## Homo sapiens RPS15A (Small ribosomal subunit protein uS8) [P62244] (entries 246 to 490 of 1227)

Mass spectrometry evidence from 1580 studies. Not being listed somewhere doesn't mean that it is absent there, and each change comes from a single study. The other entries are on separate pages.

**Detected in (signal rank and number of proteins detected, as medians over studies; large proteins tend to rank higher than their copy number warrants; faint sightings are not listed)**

HFF-1 cells | no. 290 of 4700 (4 studies, 60 to 460)
MCF10A cells | no. 250 of 3400 (11 studies, middle half 170 to 340)
induced neurons | no. 330 of 5900 (5 studies, 290 to 630)
PSN1 cells | no. 400 of 8900 (1 study)
U-87 MG cells | no. 310 of 5200 (4 studies, 260 to 350)
2102Ep cells | no. 240 of 3200 (1 study)
hTERT RPE-1 cells | no. 360 of 7100 (3 studies, 300 to 460)
A549 cells (Homo sapiens with Influenza A virus) | no. 360 of 7100 (4 studies, 140 to 890)
CD8+ T cell clones | no. 230 of 2800 (1 study)
MM.1S cells | no. 330 of 5600 (8 studies, middle half 200 to 550)
breast tumor | no. 250 of 3200 (9 studies, middle half 210 to 580)
OCI-AML2 cells | no. 320 of 5200 (2 studies, 240 to 400)
PNT1A cells | no. 320 of 5300 (1 study)
aortic smooth muscle cells | no. 320 of 5300 (1 study)
iPSC-derived macrophages | no. 300 of 4500 (4 studies, 260 to 540)
Calu-3 cells | no. 380 of 7400 (2 studies, 130 to 640)
neural progenitor cells | no. 340 of 5700 (5 studies, 84 to 540)
SW1463 cells | no. 420 of 8600 (1 study)
ovarian carcinoma | no. 300 of 4400 (1 study)
H9 embryonic stem cells | no. 300 of 4600 (1 study)
WaGa cells (Homo sapiens with Merkel cell polyomavirus) | no. 290 of 4200 (1 study)
UM-UC-3 cells | no. 290 of 4100 (2 studies, 130 to 460)
SIG-M5 cells | no. 350 of 5800 (1 study)
cardiac microtissue | no. 260 of 3300 (1 study)
placenta barrier model | no. 380 of 7000 (1 study)
chronic lymphocytic leukemia cells | no. 280 of 3800 (3 studies, 230 to 440)
OCI cells | no. 250 of 2900 (1 study)
pancreatic duct-like organoids | no. 330 of 5200 (2 studies, 300 to 360)
valve interstitial cells | no. 400 of 7600 (1 study)
oral squamous cell carcinoma | no. 310 of 4600 (1 study)
naive T cells | no. 340 of 5400 (1 study)
HFE145 cells | no. 230 of 2400 (1 study)
maternal-fetal contact region | no. 160 of 1200 (1 study)
intermediate monocytes | no. 300 of 4100 (1 study)
iPSC-derived cardiomyocytes | no. 320 of 4600 (8 studies, middle half 200 to 430)
UT-7 cells | no. 360 of 5900 (1 study)
U1 cells (Homo sapiens with Human immunodeficiency virus 1) | no. 380 of 6400 (1 study)
iPSC-derived neural stem cells | no. 180 of 1500 (1 study)
monocytes (Homo sapiens with Zika virus) | no. 250 of 2800 (1 study)
cerebral organoids | no. 350 of 5400 (9 studies, middle half 270 to 620)
MM6 cells | no. 360 of 5900 (1 study)
RPE1 cells | no. 260 of 3000 (6 studies, 88 to 490)
293T cells (Homo sapiens with Severe acute respiratory syndrome coronavirus 2) | no. 410 of 7600 (1 study)
NT2-D1 cells | no. 330 of 4800 (1 study)
bone marrow plasma cells | no. 340 of 4900 (2 studies, 120 to 560)
HSC-6 cells | no. 270 of 3200 (1 study)
LNCaP cells | no. 340 of 5000 (8 studies, middle half 110 to 740)
CD34+ hematopoietic stem/progenitor cells | no. 400 of 7000 (1 study)
umbilical vein endothelial cells | no. 310 of 4100 (6 studies, 99 to 960)
olfactory mucosa | no. 280 of 3300 (1 study)
SUM159PT cells | no. 360 of 5600 (6 studies, 74 to 3500)
ML-2 cells | no. 370 of 5800 (1 study)
iPSC-derived skeletal muscle cells | no. 160 of 1200 (1 study)
HBEC3-KT cells | no. 330 of 4600 (1 study)
low-grade serous ovarian carcinoma cell lines | no. 360 of 5500 (1 study)
AML cells | no. 370 of 5800 (4 studies, 77 to 3100)
CCRF-CEM cells | no. 290 of 3600 (1 study)
intestinal organoid monolayers (Homo sapiens with microbial community) | no. 390 of 6300 (1 study)
U-937 cells | no. 340 of 4900 (7 studies, 130 to 910)
DKFZ-BT66 cells | no. 370 of 5700 (1 study)
enteroids | no. 390 of 6300 (1 study)
ACHN cells | no. 290 of 3400 (1 study)
lung alveoli | no. 200 of 1700 (1 study)
lentoid bodies | no. 460 of 8700 (1 study)
RPMI-8226 cells | no. 340 of 4900 (3 studies, 190 to 850)
NCH82 cells | no. 250 of 2600 (1 study)
MD55A3 cells | no. 430 of 7700 (1 study)
SUP-T1 cells | no. 260 of 2700 (2 studies, 200 to 310)
peripheral blood leukocytes | no. 310 of 4100 (1 study)
HPDE cells | no. 250 of 2500 (1 study)
ME-1 cells | no. 380 of 5800 (1 study)
HEL92.1.7 cells | no. 380 of 5800 (1 study)
RH36 cells | no. 320 of 4300 (1 study)
T47D cells | no. 330 of 4300 (8 studies, middle half 270 to 490)
bladder cancer cell lines | no. 350 of 4900 (1 study)
iPSC-derived endothelial cells | no. 410 of 6700 (1 study)
RS4;11 cells | no. 390 of 5800 (1 study)
CD4+ T cells | no. 360 of 5200 (4 studies, 110 to 1700)
A673 cells | no. 390 of 5900 (2 studies, 290 to 490)
RKO cells | no. 370 of 5200 (9 studies, middle half 280 to 500)
VCaP cells | no. 400 of 6300 (2 studies, 210 to 590)
pheochromocytoma cells | no. 310 of 3600 (1 study)
Huh7 cells (Homo sapiens with Zika virus) | no. 220 of 1800 (1 study)
RPTEC/TERT1 cells | no. 300 of 3300 (2 studies, 240 to 350)
PLB-985 cells | no. 390 of 5900 (1 study)
gastric tumor tissue | no. 200 of 1500 (1 study)
HFF-1 cells (Homo sapiens with Monkeypox virus) | no. 280 of 3000 (1 study)
A431/CCKBR cells | no. 310 of 3500 (1 study)
HPAF-II cells | no. 320 of 3800 (2 studies)
SNU-387 cells | no. 410 of 6300 (2 studies, 100 to 720)
THP-1 cells | no. 340 of 4400 (19 studies, middle half 190 to 570)
CD4+CCR6+ T cells | no. 370 of 5000 (1 study)
kidney organoids | no. 320 of 3800 (2 studies, 320 to 330)
WPMY-1 cells | no. 290 of 3100 (1 study)
skin fibroblasts | no. 350 of 4400 (7 studies, 42 to 680)
thoracic aorta | no. 430 of 6800 (1 study)
mesenchymal stem cells | no. 370 of 4800 (4 studies, 90 to 1400)
P12-ICHIKAWA cells | no. 310 of 3300 (1 study)
anterior lens capsule | no. 390 of 5500 (1 study)
PL45 cells | no. 260 of 2500 (1 study)
peripheral blood leukemia cells | no. 400 of 5600 (3 studies, 360 to 510)
Ewing sarcoma cells | no. 460 of 7300 (1 study)
ovarian tumor | no. 460 of 7300 (3 studies, 270 to 560)
SK-N-BE(2) cells (Homo sapiens with Human alphaherpesvirus 3) | no. 400 of 5600 (1 study)
iPSC-derived microglia | no. 370 of 4800 (4 studies, 190 to 660)
HaCaT cells (Homo sapiens with Human alphaherpesvirus 1) | no. 410 of 5800 (1 study)
medulloblastoma | no. 470 of 7700 (2 studies, 160 to 780)
MKL-1 cells (Homo sapiens with Merkel cell polyomavirus) | no. 340 of 3900 (1 study)
KG-1 cells | no. 420 of 6000 (1 study)
ECRF24 cells | no. 310 of 3300 (1 study)
iPSC-derived myoblasts | no. 410 of 5700 (1 study)
menstrual blood-derived mesenchymal stem cells | no. 200 of 1300 (1 study)
GSC456 glioblastoma stem cells | no. 460 of 7000 (1 study)
OVCAR-8 cells | no. 430 of 6000 (3 studies, 250 to 950)
peripheral blood AML blasts | no. 410 of 5500 (1 study)
foreskin fibroblasts | no. 300 of 3000 (3 studies, 200 to 1200)
293T cells | no. 410 of 5400 (2 studies, 360 to 450)
BJ-5ta cells | no. 450 of 6400 (1 study)
stem cell-derived cardiomyocyte aggregates | no. 350 of 4000 (1 study)
AML blasts | no. 420 of 5800 (2 studies, 290 to 560)
C3A cells | no. 330 of 3400 (1 study)
PL-21 cells | no. 420 of 5700 (1 study)
THP-1 cells (Homo sapiens with Mycobacterium marinum) | no. 310 of 3100 (1 study)
SW48 cells | no. 330 of 3400 (1 study)
NB1 cells | no. 520 of 8300 (2 studies, 300 to 740)
hepatic progenitor cells | no. 330 of 3400 (1 study)
KG-1a cells | no. 440 of 6000 (1 study)
Huh7 cells (Homo sapiens with Dengue virus) | no. 240 of 1800 (1 study)
H1792 cells | no. 310 of 2900 (1 study)
liver sinusoidal endothelial cells | no. 480 of 6800 (1 study)
keratinocytes | no. 370 of 4100 (6 studies, 200 to 700)
activated CD4+ T cells | no. 340 of 3400 (1 study)
colon organoids | no. 340 of 3300 (3 studies, 180 to 500)
ARPE-19 cells | no. 470 of 6600 (2 studies, 170 to 780)
H1975 cells | no. 320 of 3000 (1 study)
adipose-derived stem cells | no. 320 of 3100 (1 study)
Ewing sarcoma xenograft tumors (Homo sapiens with Mus musculus) | no. 440 of 5600 (1 study)
bronchial epithelial cells (Homo sapiens with Severe acute respiratory syndrome-related coronavirus) | no. 430 of 5400 (1 study)
bone marrow mesenchymal stromal cells | no. 410 of 4800 (2 studies, 210 to 610)
bone marrow reticulocytes | no. 250 of 1700 (1 study)
astrocytes (Homo sapiens with Severe acute respiratory syndrome coronavirus 2) | no. 440 of 5600 (1 study)
JeKo-1 cells | no. 440 of 5500 (1 study)
THP-1 macrophages | no. 370 of 4000 (10 studies, middle half 240 to 500)
Mono-Mac-6 cells | no. 460 of 6000 (1 study)
synovial membrane | no. 500 of 7000 (1 study)
3D bone model | no. 340 of 3300 (1 study)
lung tumor | no. 410 of 4700 (5 studies, 320 to 1300)
intrahepatic cholangiocarcinoma cell lines | no. 310 of 2700 (1 study)
Huh1 cells | no. 460 of 5900 (2 studies, 93 to 820)
PEER cells | no. 350 of 3400 (1 study)
ovary | no. 360 of 3600 (2 studies, 290 to 440)
fibroblasts (Homo sapiens with Human betaherpesvirus 5) | no. 500 of 6900 (1 study)
THP-1 macrophages (Homo sapiens with Vaccinia virus) | no. 520 of 7200 (1 study)
iPSC-derived astrocytes (Homo sapiens with JC polyomavirus) | no. 530 of 7600 (1 study)
NCI-H838 cells | no. 340 of 3100 (1 study)
OMM2.3 cells | no. 350 of 3300 (1 study)
Caco-2 cells | no. 410 of 4500 (7 studies, 54 to 920)
astrocytes (Homo sapiens with Human immunodeficiency virus 1 with Severe acute respiratory syndrome coronavirus 2) | no. 460 of 5600 (1 study)
MEL202 R625G-DEG cells | no. 540 of 7900 (1 study)
colorectal adenoma | no. 440 of 5200 (2 studies, 290 to 590)
HCT-15 cells | no. 470 of 5900 (2 studies, 64 to 880)
HCT116 cells | no. 430 of 4900 (33 studies, middle half 230 to 630)
HL-60 cells | no. 420 of 4600 (6 studies, 81 to 720)
SU.86.86 cells | no. 550 of 7900 (1 study)
Kasumi-1 cells | no. 410 of 4500 (3 studies, 190 to 600)
T cells | no. 380 of 3700 (7 studies, 88 to 450)
coronary artery endothelial cells | no. 390 of 3900 (4 studies, 89 to 1400)
breast cell lines | no. 300 of 2300 (1 study)
esophageal epithelium | no. 310 of 2500 (1 study)
Mast97 cells | no. 580 of 8700 (1 study)
HMC3 cells | no. 560 of 8100 (2 studies, 410 to 720)
iPSC-derived neural stem cells (Homo sapiens with Dengue virus) | no. 240 of 1500 (1 study)
amnion | no. 290 of 2100 (1 study)
Huh-7 Lunet cells | no. 330 of 2700 (1 study)
stem cell-derived cerebral organoids | no. 470 of 5600 (1 study)
KMS-34 cells | no. 430 of 4700 (1 study)
pericytes | no. 510 of 6500 (1 study)
SK-OV-3 cells | no. 370 of 3400 (6 studies, 170 to 900)
C1R cells | no. 300 of 2200 (1 study)
SET-2 cells | no. 490 of 5900 (1 study)
meibomian gland carcinoma cells | no. 390 of 3800 (1 study)
BT12 cells | no. 310 of 2400 (1 study)
CD34+ bone marrow cells | no. 410 of 4100 (1 study)
meningioma | no. 300 of 2100 (1 study)
HPB-ALL cells | no. 370 of 3200 (1 study)
intracellular in epithelial cells (Pseudomonas aeruginosa with Homo sapiens) | no. 420 of 4200 (1 study)
RD cells (Homo sapiens with Enterovirus A71) | no. 330 of 2600 (1 study)
MKN45 cells | no. 320 of 2400 (1 study)
primary hepatocytes | no. 460 of 4900 (3 studies, 320 to 560)
bronchial epithelial cells (Homo sapiens with Severe acute respiratory syndrome coronavirus 2) | no. 480 of 5400 (1 study)
bone marrow mesenchymal progenitor cells | no. 380 of 3500 (1 study)
Capan-2 cells | no. 320 of 2400 (3 studies, 320 to 640)
gastric tumor stroma | no. 260 of 1500 (1 study)
RT-112 cells | no. 330 of 2600 (2 studies, 55 to 610)
1BR3-hTERT cells | no. 570 of 7400 (1 study)
colon | no. 350 of 2700 (11 studies, middle half 200 to 510)
MDA-MB-231 cells | no. 430 of 4100 (39 studies, middle half 310 to 580)
H1688 cells | no. 310 of 2200 (1 study)
BT-474 cells | no. 510 of 5800 (4 studies, 310 to 1000)
HSMM-C3 cells | no. 430 of 4100 (1 study)
786-O cells | no. 270 of 1600 (3 studies, 210 to 680)
iPSC-derived cardioids | no. 460 of 4600 (1 study)
NCI-H1650 cells | no. 390 of 3300 (1 study)
hepatic stellate cells | no. 540 of 6400 (1 study)
WM-266-4 cells | no. 340 of 2500 (1 study)
HCC827 cells | no. 460 of 4500 (2 studies, 220 to 700)
HFFF-TERT fibroblasts (Homo sapiens with human cytomegalovirus) | no. 520 of 5800 (1 study)
MAST109 cells | no. 640 of 8700 (1 study)
BT-20 cells | no. 530 of 6000 (2 studies, 150 to 910)
SUIT-2 cells | no. 330 of 2300 (2 studies, 240 to 410)
KCNR cells | no. 640 of 8700 (1 study)
TEX cells | no. 570 of 6800 (1 study)
HSB-2 cells | no. 400 of 3300 (1 study)
myotubes | no. 350 of 2500 (3 studies, 160 to 490)
SeAx cells | no. 410 of 3500 (1 study)
PC-3 and PC-3M cells | no. 360 of 2600 (1 study)
gingiva | no. 260 of 1400 (1 study)
A549 cells (Homo sapiens with Human adenovirus C serotype 5) | no. 520 of 5600 (1 study)
C-33 A cells | no. 260 of 1400 (1 study)
HaCaT cells | no. 340 of 2300 (10 studies, middle half 260 to 380)
metastatic pancreatic ductal adenocarcinoma tumor | no. 590 of 7000 (1 study)
SU-DIPGXIII cells | no. 360 of 2600 (1 study)
Expi293F cells | no. 420 of 3400 (1 study)
low-grade serous ovarian cancer cells | no. 420 of 3400 (1 study)
pancreatic tumor epithelium | no. 400 of 3200 (1 study)
U2OS cells | no. 500 of 4800 (20 studies, middle half 220 to 830)
OE19 cells | no. 410 of 3200 (1 study)
bronchial epithelial cells | no. 440 of 3700 (3 studies, 210 to 630)
germinal vesicle oocytes | no. 560 of 6000 (1 study)
endometrium | no. 460 of 4000 (1 study)
HepaRG cells | no. 340 of 2200 (3 studies, 320 to 1200)
trophoblast stem cells | no. 520 of 5200 (2 studies, 67 to 980)
Huh7 cells (Homo sapiens with Poliovirus) | no. 310 of 1800 (1 study)
dermal lymphatic endothelial cells | no. 500 of 4600 (1 study)
triple-negative breast cancer cells | no. 350 of 2300 (1 study)
jejunal mucosa | no. 590 of 6400 (1 study)
low-density neutrophils | no. 420 of 3200 (1 study)
CHLA-266 cells | no. 390 of 2700 (1 study)
brainstem organoids | no. 410 of 3000 (1 study)
glioblastoma tumor | no. 420 of 3100 (1 study)
CD8+ T cells | no. 360 of 2400 (4 studies, 180 to 560)
A549 cells (Homo sapiens with Simian adenovirus Y25 with Severe acute respiratory syndrome coronavirus 2) | no. 600 of 6400 (1 study)
LM3 cells | no. 550 of 5300 (1 study)
KYSE-270 cells | no. 680 of 8300 (1 study)
myoblasts (Homo sapiens with Zika virus) | no. 430 of 3300 (1 study)